# Carboxymethylarginine

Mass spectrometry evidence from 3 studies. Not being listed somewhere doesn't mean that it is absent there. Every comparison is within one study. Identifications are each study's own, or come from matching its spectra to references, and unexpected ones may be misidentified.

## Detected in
• skeletal muscle (Bos taurus) [1 study]
• colon mucosa (Mus musculus) [1 study]
• feces (microbial community with Homo sapiens) [1 study]